Homo sapiens MOSPD1 (Motile sperm domain-containing protein 1)

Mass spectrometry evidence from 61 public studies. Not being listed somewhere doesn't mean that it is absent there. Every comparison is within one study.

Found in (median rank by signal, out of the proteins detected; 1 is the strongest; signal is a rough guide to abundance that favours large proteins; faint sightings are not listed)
  IMR-90 cells | rank 1700 of 7500 (1 study)
  HPAF-II cells | rank 2700 of 4900 (1 study)
  induced hepatocytes | rank 2900 of 5900 (1 study)
  THP-1 macrophages (Homo sapiens with Vaccinia virus) | rank 3400 of 7200 (1 study)
  OVCAR-3 cells | rank 3400 of 7300 (1 study)
  THP-1 macrophages | rank 3400 of 7100 (1 study)
  PANC-1 cells | rank 3500 of 7200 (2 studies, 2500 to 4400)
  SW480 cells | rank 3600 of 7700 (4 studies, 2900 to 4400)
  SNU-423 cells | rank 3500 of 6600 (1 study)
  granulosa cells | rank 3400 of 5700 (1 study)
  HCT116 cells | rank 3900 of 7300 (8 studies, middle half 3700 to 4500)
  MDA-MB-468 cells | rank 4800 of 11000 (1 study)
  cerebral organoids | rank 4200 of 7800 (1 study)
  NCI-H1975 cells | rank 4500 of 7900 (1 study)
  PC-3 cells | rank 4400 of 7500 (1 study)
  HFFF-TERT fibroblasts (Homo sapiens with human cytomegalovirus) | rank 4400 of 7300 (1 study)
  hepatic stellate cells | rank 4200 of 6400 (1 study)
  SW620 cells | rank 4300 of 6800 (1 study)
  HEK293T cells | rank 4800 of 7800 (2 studies, 3200 to 6300)
  OECM-1 cells | rank 4400 of 6700 (1 study)
  HT-29 cells | rank 4700 of 7500 (1 study)
  LS180 cells | rank 6000 of 11000 (1 study)
  Huh7 cells | rank 5500 of 9100 (2 studies, 4500 to 6500)
  fibroblasts | rank 5200 of 7600 (1 study)
  SK-MEL-2 cells | rank 5400 of 8000 (1 study)
  iPSC-derived dopaminergic neurons | rank 5800 of 8800 (1 study)
  SK-MEL-28 cells | rank 6600 of 11000 (1 study)
  trophectoderm-like cells | rank 6000 of 8600 (1 study)

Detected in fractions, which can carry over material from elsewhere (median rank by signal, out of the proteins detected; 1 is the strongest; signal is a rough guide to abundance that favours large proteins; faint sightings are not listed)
  IMR-90 cells, insoluble fraction | rank 1900 of 7300 (1 study)

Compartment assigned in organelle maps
  endoplasmic reticulum | MRC-5 cells, fibroblasts, HEK293 cells
  plasma membrane (UniProt gives endoplasmic reticulum and Golgi) | HCC827 cells, NCI-H322 cells

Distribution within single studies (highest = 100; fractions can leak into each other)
  BT-549 cells 100, HCC1937 cells 23, HCC1954 cells 21, HCC70 cells 20, down to SK-BR-3 cells 16
  BT-549 cells 100, HCC1937 cells 38, MDA-MB-231 cells 36, MDA-MB-468 cells 34, down to HCC2157 cells 22
  HuH-6 cells 100, SNU-387 cells 59, HuH-1 cells 19, PLC/PRF/5 cells 18, down to HepG2 cells 1
  Huh-6 cells 100, SNU-387 cells 59, PH5CM-LTb1 cells 29, HuH-1 cells 19, down to HepG2 cells 1
  BT-549 cells 100, MDA-MB-231 cells 2, MCF10A cells 2
  fractions of HEK293T cells: SEC61b-positive ER membrane vesicles 100, microsomes 33, whole 15

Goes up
  human A431 epidermoid carcinoma cells; gefitinib (48 h) vs untreated, both with BCL6 siRNA: 1.3-fold (n=3)
  human BT-549 breast cancer cells vs human MCF-10A breast epithelial cells; BT-549 triple-negative breast cancer cells vs non-tumorigenic MCF-10A cells: 53-fold (n=9)
  embryoid bodies differentiated from human HS980 embryonic stem cells vs human HS980 embryonic stem cells; embryoid body differentiation vs undifferentiated stem cells: 1.3-fold (n=3)
  FACS-sorted erythroid cells from in vitro differentiation of human CD34+ hematopoietic stem and progenitor cells; polychromatophilic stage vs late basophilic stage: 1.7-fold (n=4)
  FACS-sorted erythroid cells from in vitro differentiation of human CD34+ hematopoietic stem and progenitor cells; orthochromatic stage vs polychromatophilic stage: 2.1-fold (n=4)
  human HCC827 lung adenocarcinoma cells; gefitinib-resistant HCC827/GR vs parental HCC827: 2-fold (n=3)
  human HEK293 cells; COX6B1 knockout vs wild type: 2.2-fold (n=3)
  human HEK293 cells; ATP5F1B knockout vs wild type: 2.5-fold (n=3)
  human HMC3 microglial cells; narciclasine (24 h) vs DMSO: 2.7-fold (n=3)
  human HMC3 microglial cells; Torin2 (24 h) vs DMSO: 6.5-fold (n=3)
  proliferative early-passage human IMR90 lung fibroblasts; DMAG-17 (3 days) vs untreated: 1.6-fold (n=3)
  induced hepatocytes differentiated from human iPSCs in culture vs human induced pluripotent stem cells; induced hepatocytes vs iPSCs, both control: 4.5-fold (n=5)
  human iPSC-derived cardiomyocytes; day 60 vs day 5 of maturation, wild type: quantified only in WT day 60 flat (n=3)
  human Ff-I01 iPSCs differentiated into hepatocyte-like cells in 2D culture; day 4 of differentiation vs day 0 iPSCs: 2.1-fold (n=2)
  human Ff-I01 iPSCs differentiated into hepatocyte-like cells in 2D culture; day 7 of differentiation vs day 0 iPSCs: 2.1-fold (n=3)
  human Ff-I01 iPSCs differentiated into hepatocyte-like cells in 2D culture; day 11 of differentiation vs day 0 iPSCs: 2.4-fold (n=3)
  human Ff-I01 iPSCs differentiated into hepatocyte-like cells in 2D culture; day 13 of differentiation vs day 0 iPSCs: 3.9-fold (n=3); this study has 2 more such comparisons
  human KGN granulosa tumor cells; PUM2 siRNA vs non-targeting siRNA: 2.7-fold (n=3)
  membrane proteins from human lung adenocarcinoma cell lines; CL1-5 cell line vs CL1-0 cell line: 1.8-fold (n=3)
  human MCF7 breast cancer cells; long-term estrogen deprivation vs parental regular medium: 2.2-fold (n=3)
  human PANC-1 pancreatic cancer cells; RMC-7977 (168 h) vs DMSO: 5.3-fold (n=3)
  in vitro differentiated human SGBS adipocytes; 10 µM TBBPA vs DMSO (8 days): 4.1-fold (n=4)
  in vitro differentiated human SGBS adipocytes; 10 µM TCBPA vs DMSO (8 days): 2.2-fold (n=4)
  human SW1222 colorectal cancer cells; acidic pH 6.4 vs pH 7.4, both in hypoxia: 2.3-fold (n=3)
  human UM-Chor1 chordoma cells expressing Cas9; TBXT-inhibiting DARPin D4 vs control DARPin E3_5, both with non-targeting sgRNA: 1.6-fold (n=3)

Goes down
  human HCT116 cells; indisulam (24 h) vs DMSO: 1.5-fold (n=6)
  human FreeStyle 293-F (HEK293) suspension cells; AAV5 triple transfection (72 h) vs mock transfection: 3.1-fold (n=3)
  human Huh7 cells; 10 µM DUBTAC A1 (48 h) vs DMSO: 2.5-fold (n=3)
  H9 human embryonic stem cells differentiating into induced neurons by NGN2 induction; day 2 vs day 0 of neuronal differentiation: 1.4-fold (n=2)
  H9 human embryonic stem cells differentiating into induced neurons by NGN2 induction; day 4 vs day 0 of neuronal differentiation: 3.2-fold (n=2)
  H9 human embryonic stem cells differentiating into induced neurons by NGN2 induction; day 6 vs day 0 of neuronal differentiation: 2.9-fold (n=2)
  H9 human embryonic stem cells differentiating into induced neurons by NGN2 induction; day 8 vs day 0 of neuronal differentiation: 1.5-fold (n=2); this study has 2 more such comparisons
  primary proximal tubular epithelial cells cultured from human kidney; hypoxia (1% O2, 24 h) vs normoxia (20% O2, 24 h): 1.5-fold (n=3)
  human naive pluripotent stem cells differentiated in 2D culture toward trophectoderm; 2% DMSO vs N2B27 medium without DMSO: 1.7-fold

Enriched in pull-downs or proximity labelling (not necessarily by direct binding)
  streptavidin pull-downs from ER membrane fractions of human HEK293T cells treated with oleic acid; TurboID-TMEM120A vs TurboID-NES: 6.1-fold (n=3)

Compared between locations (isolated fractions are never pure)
  Homo sapiens HEK293F cells; nuclear fraction vs cytoplasmic fraction: 3.4-fold higher (n=4)